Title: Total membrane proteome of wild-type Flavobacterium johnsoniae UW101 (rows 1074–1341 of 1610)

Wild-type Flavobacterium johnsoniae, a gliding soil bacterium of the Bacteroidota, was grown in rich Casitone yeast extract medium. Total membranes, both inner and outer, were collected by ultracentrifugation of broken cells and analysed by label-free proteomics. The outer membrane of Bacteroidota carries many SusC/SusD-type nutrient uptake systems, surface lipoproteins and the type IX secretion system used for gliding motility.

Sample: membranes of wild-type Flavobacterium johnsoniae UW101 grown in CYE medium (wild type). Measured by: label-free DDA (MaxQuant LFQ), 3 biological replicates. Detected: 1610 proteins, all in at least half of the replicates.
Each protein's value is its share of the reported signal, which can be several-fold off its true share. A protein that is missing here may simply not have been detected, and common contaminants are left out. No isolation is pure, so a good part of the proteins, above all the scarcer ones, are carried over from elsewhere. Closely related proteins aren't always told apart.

• ruvA – Holliday junction branch migration complex subunit RuvA: 73 ppm
• Fjoh_4550 – ABC transporter related: 73 ppm
• Fjoh_0702 – Roadblock/LC7 domain-containing protein: 73 ppm
• ackA – Acetate kinase: 73 ppm
• zwf – Glucose-6-phosphate 1-dehydrogenase: 73 ppm
• Fjoh_0191 – Heavy metal translocating P-type ATPase: 73 ppm
• Fjoh_4747 – Prokaryotic RING finger family 4: 72 ppm
• Fjoh_1901 – Hypothetical lipoprotein: 72 ppm
• gldE – GldE: 72 ppm
• Fjoh_1732 – Transcriptional regulator, AraC family: 72 ppm
• hisS – Histidine--tRNA ligase: 72 ppm
• Fjoh_4548 – Uncharacterized protein: 72 ppm
• Fjoh_0044 – Permease YjgP/YjgQ family protein: 72 ppm
• kbl – 2-amino-3-ketobutyrate coenzyme A ligase: 72 ppm
• Fjoh_0325 – ABC transporter related: 72 ppm
• Fjoh_4905 – UPF0246 protein Fjoh_4905: 72 ppm
• mtgA – Biosynthetic peptidoglycan transglycosylase: 72 ppm
• Fjoh_4675 – NUMOD4 domain protein: 72 ppm
• Fjoh_0225 – Peptidase subfamily M48-like protein: 71 ppm
• Fjoh_4167 – alcohol dehydrogenase: 71 ppm
• mnmG – tRNA uridine 5-carboxymethylaminomethyl modification enzyme MnmG: 71 ppm
• Fjoh_4279 – Short-chain dehydrogenase/reductase SDR: 71 ppm
• Fjoh_1079 – Candidate beta-glycosyltransferase Glycosyltransferase family 2: 70 ppm
• Fjoh_1812 – Cell division protein FtsQ: 70 ppm
• Fjoh_1394 – Hypothetical lipoprotein: 70 ppm
• Fjoh_3948 – Hypothetical lipoprotein: 70 ppm
• Fjoh_4517 – 16S rRNA (Guanine(966)-N(2))-methyltransferase RsmD: 70 ppm
• Fjoh_1098 – HTH cro/C1-type domain-containing protein: 70 ppm
• Fjoh_1491 – O-acetylhomoserine/O-acetylserine sulfhydrylase: 70 ppm
• Fjoh_2953 – 3-deoxy-D-manno-octulosonate 8-phosphate phosphatase KdsC: 70 ppm
• Fjoh_0266 – Phosphohexomutase: 69 ppm
• Fjoh_0067 – Thioesterase superfamily protein: 69 ppm
• Fjoh_1179 – Beta-lactamase: 69 ppm
• Fjoh_1173 – DUF3078 domain-containing protein: 69 ppm
• Fjoh_0019 – Peptidase, subfamily S1B unassigned peptidases: 69 ppm
• Fjoh_1486 – Uncharacterized protein: 69 ppm
• Fjoh_0417 – Outer membrane protein beta-barrel domain-containing protein: 69 ppm
• Fjoh_2621 – Hypothetical lipoprotein: 68 ppm
• Fjoh_0515 – Prephenate dehydrogenase: 68 ppm
• Fjoh_4435 – DUF6377 domain-containing protein: 68 ppm
• Fjoh_2944 – Glutathione peroxidase: 68 ppm
• Fjoh_4702 – Cytokinin riboside 5-monophosphate phosphoribohydrolase: 68 ppm
• Fjoh_1350 – Acyltransferase 3 domain-containing protein: 68 ppm
• Fjoh_4654 – Type 2A encapsulin shell protein SrpI-like domain-containing protein: 68 ppm
• Fjoh_3225 – Uncharacterized protein: 67 ppm
• Fjoh_0354 – dTDP-glucose 4,6-dehydratase: 67 ppm
• Fjoh_1510 – Methionine synthase: 67 ppm
• Fjoh_2620 – Pseudouridine synthase: 67 ppm
• Fjoh_2457 – DUF6787 domain-containing protein: 67 ppm
• Fjoh_0208 – Endonuclease/exonuclease/phosphatase: 67 ppm
• Fjoh_0996 – Sporulation domain protein: 67 ppm
• Fjoh_2905 – Metal dependent phosphohydrolase: 67 ppm
• Fjoh_0771 – Colicin V production protein: 67 ppm
• Fjoh_0057 – Phytoene dehydrogenase-related protein: 67 ppm
• cutC – PF03932 family protein CutC: 66 ppm
• Fjoh_2757 – Nucleoside transporter: 66 ppm
• Fjoh_2546 – Propionyl-CoA carboxylase: 66 ppm
• Fjoh_0286 – Lysozyme-like protein Glycoside hydrolase family 25: 66 ppm
• Fjoh_3411 – fumarylacetoacetase: 66 ppm
• Fjoh_0971 – Hypothetical lipoprotein: 66 ppm
• Fjoh_0687 – DUF916 domain-containing protein: 66 ppm
• argS – Arginine--tRNA ligase: 66 ppm
• Fjoh_1892 – Transcriptional regulator: 65 ppm
• lysA – Diaminopimelate decarboxylase: 65 ppm
• rpsU – Small ribosomal subunit protein bS21: 65 ppm
• Fjoh_2126 – KAP P-loop domain protein: 65 ppm
• Fjoh_3374 – Predicted helix-turn-helix-domain containing protein, AraC type: 65 ppm
• Fjoh_0755 – Ribose-phosphate pyrophosphokinase: 65 ppm
• Fjoh_2888 – VWA domain-containing protein: 64 ppm
• Fjoh_1398 – Candidate alpha glycosidase Glycoside hydrolase family 13: 64 ppm
• Fjoh_0336 – UDP-N-acetylmuramyl pentapeptide phosphotransferase/UDP-N-acetylglucosamine-1-phosphate transferase: 64 ppm
• Fjoh_4890 – Anthranilate synthase component 1: 64 ppm
• Fjoh_0584 – RNA polymerase, sigma 54 subunit, RpoN: 64 ppm
• Fjoh_1276 – Tetratricopeptide repeat protein: 63 ppm
• Fjoh_0792 – Response regulator receiver protein: 63 ppm
• Fjoh_2846 – MscS Mechanosensitive ion channel: 63 ppm
• Fjoh_2749 – Putative auto-transporter adhesin head GIN domain-containing protein: 63 ppm
• Fjoh_1977 – Two component, sigma54 specific, transcriptional regulator, Fis family: 63 ppm
• Fjoh_0199 – Thioredoxin reductase: 63 ppm
• Fjoh_1210 – Candidate alpha glycosidase Glycoside hydrolase family 13: 63 ppm
• Fjoh_1502 – Sulfate adenylyltransferase subunit 2: 63 ppm
• Fjoh_0529 – Carboxyl-terminal processing peptidase-3: 63 ppm
• Fjoh_4130 – RND efflux system, outer membrane lipoprotein, NodT family: 63 ppm
• Fjoh_0133 – DUF493 family protein: 62 ppm
• Fjoh_1472 – BFN domain-containing protein: 62 ppm
• Fjoh_3399 – histidine kinase: 62 ppm
• Fjoh_3309 – Zinc-type alcohol dehydrogenase-like protein: 62 ppm
• Fjoh_2892 – Hypothetical lipoprotein: 62 ppm
• Fjoh_4762 – Letm1 RBD domain-containing protein: 61 ppm
• Fjoh_3630 – KAP P-loop domain protein: 61 ppm
• Fjoh_1064 – Nucleotidyl transferase: 61 ppm
• Fjoh_0638 – Two component, sigma54 specific, transcriptional regulator, Fis family: 61 ppm
• Fjoh_0235 – Hydrolase or acyltransferase (Alpha/beta hydrolase superfamily)-like protein: 61 ppm
• Fjoh_1354 – Secretion protein HlyD family protein: 61 ppm
• Fjoh_0422 – Glucose/sorbosone dehydrogenase-like protein: 61 ppm
• Fjoh_3881 – RagB/SusD domain protein: 61 ppm
• Fjoh_1563 – Candidate beta-glycosidase Glycoside hydrolase family 30: 60 ppm
• Fjoh_3195 – NAD-dependent epimerase/dehydratase: 60 ppm
• Fjoh_0975 – Hypothetical lipoprotein: 60 ppm
• Fjoh_0345 – Polysaccharide biosynthesis protein: 60 ppm
• Fjoh_5046 – DEAD/DEAH box helicase domain protein: 60 ppm
• Fjoh_0303 – UDP-glycosyltransferase: 60 ppm
• Fjoh_0365 – Uncharacterized protein containing a pentein-type domain-like protein: 60 ppm
• Fjoh_0308 – Candidate alpha-glycosyltransferase Glycosyltransferase family 4: 60 ppm
• leuC – 3-isopropylmalate dehydratase large subunit: 60 ppm
• adk – Adenylate kinase: 60 ppm
• Fjoh_2629 – Thioesterase-like protein: 60 ppm
• Fjoh_0108 – Nucleoside-diphosphate-sugar pyrophosphorylase/translation initiation factor 2B gamma/epsilon subunits-like protein: 60 ppm
• Fjoh_0542 – Phosphate-selective porin O and P: 60 ppm
• Fjoh_0414 – Cytoplasmic peptidoglycan synthetase domain protein: 60 ppm
• Fjoh_2083 – Response regulator receiver protein: 59 ppm
• Fjoh_3239 – Transporter, hydrophobe/amphiphile efflux-1 (HAE1) family: 59 ppm
• ruvC – Crossover junction endodeoxyribonuclease RuvC: 59 ppm
• Fjoh_4913 – Signal transduction histidine kinase, LytS: 59 ppm
• cysS – Cysteine--tRNA ligase: 59 ppm
• Fjoh_0056 – Transcriptional regulator, MerR family: 59 ppm
• Fjoh_2605 – NUDIX hydrolase: 59 ppm
• Fjoh_2531 – Uncharacterized protein: 59 ppm
• Fjoh_3390 – DUF6377 domain-containing protein: 58 ppm
• Fjoh_1431 – DNA/RNA non-specific endonuclease: 58 ppm
• Fjoh_3389 – Candidate beta-glycosidase Glycoside hydrolase family 3: 58 ppm
• Fjoh_0830 – Aldo/keto reductase: 58 ppm
• Fjoh_1859 – DUF983 domain-containing protein: 58 ppm
• uvrB – UvrABC system protein B: 58 ppm
• Fjoh_3146 – YobI-like P-loop NTPase domain-containing protein: 58 ppm
• Fjoh_1046 – Glycosyltransferase family 9: 58 ppm
• Fjoh_0257 – ABC transporter related: 58 ppm
• Fjoh_0284 – Alkylhydroperoxidase like protein, AhpD family: 58 ppm
• Fjoh_0721 – BatC-like protein: 58 ppm
• Fjoh_2625 – Phage envelope protein-like protein: 58 ppm
• Fjoh_1872 – DUF4494 domain-containing protein: 57 ppm
• Fjoh_0694 – Roadblock/LC7 domain-containing protein: 57 ppm
• Fjoh_3379 – Uncharacterized protein: 57 ppm
• ligA – DNA ligase: 57 ppm
• Fjoh_2161 – Glutamate synthase (NADH) large subunit: 57 ppm
• purN – Phosphoribosylglycinamide formyltransferase: 57 ppm
• Fjoh_1178 – Cysteine desulfurase: 57 ppm
• Fjoh_4996 – ABC transporter related: 57 ppm
• Fjoh_0058 – Squalene/phytoene synthase: 57 ppm
• Fjoh_2397 – DUF3810 domain-containing protein: 57 ppm
• Fjoh_2043 – SusC-like TonB-dependent receptor: 56 ppm
• Fjoh_1400 – Candidate alpha-glucosidase Glycoside hydrolase family 97: 56 ppm
• Fjoh_3229 – Two component transcriptional regulator, LytTR family: 56 ppm
• Fjoh_1349 – DUF58 domain-containing protein: 56 ppm
• Fjoh_1454 – Cell cycle protein: 56 ppm
• dut – Deoxyuridine 5'-triphosphate nucleotidohydrolase: 56 ppm
• Fjoh_3415 – OmpA/MotB domain protein: 56 ppm
• Fjoh_3535 – ATP-binding protein: 56 ppm
• Fjoh_2804 – Peptidase family M14-like protein: 56 ppm
• Fjoh_1567 – beta-glucosidase: 56 ppm
• pcm – Protein-L-isoaspartate O-methyltransferase: 56 ppm
• Fjoh_2085 – Signal transduction histidine kinase: 55 ppm
• Fjoh_0693 – Peptidase family S33: 55 ppm
• Fjoh_2865 – 2-isopropylmalate synthase: 55 ppm
• Fjoh_1559 – Two component regulator three Y domain protein: 55 ppm
• Fjoh_0610 – MORN repeat protein: 55 ppm
• guaA – GMP synthase [glutamine-hydrolyzing]: 55 ppm
• Fjoh_2430 – Periplasmic ligand-binding sensor protein: 55 ppm
• Fjoh_3448 – 3-hydroxybutyryl-CoA dehydrogenase: 55 ppm
• Fjoh_3830 – Sodium/hydrogen exchanger: 55 ppm
• Fjoh_2844 – Glyoxalase: 55 ppm
• Fjoh_2633 – Phage integrase family protein: 54 ppm
• Fjoh_1005 – non-specific serine/threonine protein kinase: 54 ppm
• Fjoh_3360 – histidine kinase: 54 ppm
• ribB – 3,4-dihydroxy-2-butanone 4-phosphate synthase: 54 ppm
• Fjoh_3961 – ABC transporter related: 54 ppm
• Fjoh_0727 – Patatin: 54 ppm
• Fjoh_3179 – TonB-dependent receptor, plug: 54 ppm
• Fjoh_2811 – Orn/DAP/Arg decarboxylase 2: 54 ppm
• Fjoh_2011 – Alkyl hydroperoxide reductase/ Thiol specific antioxidant/ Mal allergen: 54 ppm
• dapA – 4-hydroxy-tetrahydrodipicolinate synthase: 54 ppm
• leuS – Leucine--tRNA ligase: 54 ppm
• Fjoh_1544 – Peptidase subfamily M16B-like protein: 54 ppm
• Fjoh_3394 – Predicted acyl-CoA oxidase domain protein: 54 ppm
• Fjoh_2044 – RagB/SusD domain protein: 53 ppm
• Fjoh_0696 – PD-(D/E)XK endonuclease-like domain-containing protein: 53 ppm
• Fjoh_0143 – Uncharacterized protein: 53 ppm
• trpC – Indole-3-glycerol phosphate synthase: 53 ppm
• Fjoh_0118 – TonB-dependent receptor, plug: 53 ppm
• ddl – D-alanine--D-alanine ligase: 52 ppm
• Fjoh_4971 – Beta-lactamase domain protein: 52 ppm
• Fjoh_3615 – Antitoxin SocA-like Panacea domain-containing protein: 52 ppm
• Fjoh_0242 – Mg2+ transporter protein, CorA family protein: 52 ppm
• Fjoh_3436 – N-acetyltransferase domain-containing protein: 52 ppm
• thrB – Homoserine kinase: 52 ppm
• Fjoh_0713 – Short-chain dehydrogenase/reductase SDR: 51 ppm
• Fjoh_4277 – Uncharacterized protein: 51 ppm
• Fjoh_3820 – histidine kinase: 51 ppm
• Fjoh_2276 – Hypothetical lipoprotein: 51 ppm
• trmH – tRNA (guanosine(18)-2-O)-methyltransferase: 51 ppm
• hppA – Putative K(+)-stimulated pyrophosphate-energized sodium pump: 51 ppm
• Fjoh_1289 – DUF3050 domain-containing protein: 51 ppm
• Fjoh_2353 – Phosphoribosylformylglycinamidine cyclo-ligase: 50 ppm
• Fjoh_2627 – MscS Mechanosensitive ion channel: 50 ppm
• Fjoh_4511 – Aminopeptidase: 50 ppm
• Fjoh_4927 – GAF domain-containing protein: 50 ppm
• pdxJ – Pyridoxine 5'-phosphate synthase: 50 ppm
• Fjoh_4337 – Uncharacterized protein with a von Willebrand factor type A (VWA) domain-like protein: 49 ppm
• Fjoh_4592 – Translocation/assembly module TamB: 49 ppm
• Fjoh_0020 – Glyceraldehyde-3-phosphate dehydrogenase: 49 ppm
• Fjoh_3435 – argininosuccinate synthase: 49 ppm
• Fjoh_0091 – TonB-dependent receptor: 49 ppm
• hemL – Glutamate-1-semialdehyde 2,1-aminomutase: 49 ppm
• Fjoh_2718 – DSBA oxidoreductase: 48 ppm
• Fjoh_4987 – Exonuclease, RNase T and DNA polymerase III: 48 ppm
• Fjoh_0733 – RES domain-containing protein: 48 ppm
• Fjoh_4933 – ABC transporter permease: 48 ppm
• Fjoh_1212 – RagB/SusD domain protein: 48 ppm
• Fjoh_4043 – PfkB domain protein: 48 ppm
• Fjoh_1279 – Phospholipid/glycerol acyltransferase: 48 ppm
• Fjoh_2019 – histidine kinase: 48 ppm
• Fjoh_3949 – Transmembrane protein: 48 ppm
• Fjoh_0318 – Candidate beta-D-/alpha-L glycosyltransferase Glycosyltransferase family 2: 48 ppm
• Fjoh_2401 – CarboxypepD_reg-like domain-containing protein: 48 ppm
• rsmI – Ribosomal RNA small subunit methyltransferase I: 48 ppm
• Fjoh_1022 – Candidate beta-glycosidase Glycoside hydrolase family 8: 47 ppm
• Fjoh_0924 – BrxA/BrxB family bacilliredoxin: 47 ppm
• Fjoh_4564 – Two component transcriptional regulator, LytTR family: 47 ppm
• Fjoh_2522 – Candidate esterase Carbohydrate esterase family 4: 47 ppm
• Fjoh_1521 – Deoxyguanosinetriphosphate triphosphohydrolase: 47 ppm
• Fjoh_0062 – Protein kinase domain-containing protein: 47 ppm
• Fjoh_2446 – HEAT repeat domain-containing protein: 47 ppm
• Fjoh_1025 – GH3 auxin-responsive promoter: 47 ppm
• Fjoh_3912 – Hydrogenase expression/formation protein HypD: 47 ppm
• nadA – Quinolinate synthase: 47 ppm
• fbp – Fructose-1,6-bisphosphatase class 1: 47 ppm
• Fjoh_0775 – Candidate beta-glycosidase Glycoside hydrolase family 3: 46 ppm
• Fjoh_0990 – tryptophan--tRNA ligase: 46 ppm
• Fjoh_3385 – Predicted NADH:flavin oxidoreductase/NADH oxidase: 46 ppm
• Fjoh_1040 – Coenzyme F390 synthetase-like protein: 46 ppm
• Fjoh_3465 – DNA repair protein RecN: 45 ppm
• Fjoh_2448 – DUF4870 domain-containing protein: 45 ppm
• Fjoh_1504 – Sulfite reductase (Ferredoxin): 45 ppm
• Fjoh_0880 – Lipoprotein: 45 ppm
• purT – Formate-dependent phosphoribosylglycinamide formyltransferase: 45 ppm
• Fjoh_3013 – DUF4007 domain-containing protein: 45 ppm
• Fjoh_3908 – Ni/Fe-hydrogenase, b-type cytochrome subunit: 45 ppm
• Fjoh_0305 – N-acetylneuraminate synthase: 45 ppm
• Fjoh_1200 – NAD-dependent epimerase/dehydratase: 45 ppm
• Fjoh_1078 – Probable bifunctional phospholipid/glycerol acyltransferase and transporter: 45 ppm
• Fjoh_0171 – Glycosidase: 45 ppm
• Fjoh_0129 – Carboxypeptidase-like regulatory domain-containing protein: 45 ppm
• Fjoh_0068 – DNA recombination protein RmuC: 45 ppm
• Fjoh_3127 – SusC-like TonB-dependent receptor: 45 ppm
• Fjoh_2593 – Candidate alpha-glycosidase Glycoside hydrolase family 13: 44 ppm
• Fjoh_4892 – Anthranilate synthase, component II: 44 ppm
• gldO – GldO: 44 ppm
• Fjoh_3751 – Response regulator receiver protein: 44 ppm
• lspA – Lipoprotein signal peptidase: 44 ppm
• Fjoh_0433 – Sodium/hydrogen exchanger: 44 ppm
• Fjoh_3574 – Restriction endonuclease type IV Mrr domain-containing protein: 43 ppm
• menB – 1,4-dihydroxy-2-naphthoyl-CoA synthase: 43 ppm
• Fjoh_0446 – Beta-ketoacyl-acyl-carrier-protein synthase I: 43 ppm
• Fjoh_0678 – Hydroxymethylglutaryl-CoA synthase: 43 ppm
• Fjoh_1970 – histidine kinase: 43 ppm
• Fjoh_1280 – L-asparaginase, type I: 43 ppm
• Fjoh_0798 – Proprotein convertase, P: 43 ppm
• Fjoh_1846 – Tetratricopeptide repeat protein: 43 ppm
• Fjoh_0661 – Hypothetical lipoprotein: 43 ppm
• Fjoh_4399 – histidine kinase: 43 ppm
• Fjoh_0290 – Sugar phosphotransferase: 43 ppm
• Fjoh_0121 – Cell division protein ZapA: 43 ppm
• Fjoh_2909 – alanine dehydrogenase: 43 ppm
• miaB – tRNA-2-methylthio-N(6)-dimethylallyladenosine synthase: 43 ppm
• Fjoh_3066 – Hypothetical lipoprotein: 42 ppm
• nth – Endonuclease III: 42 ppm
• Fjoh_5047 – Two component, sigma54 specific, transcriptional regulator, Fis family: 42 ppm
• Fjoh_0238 – Uncharacterized protein: 42 ppm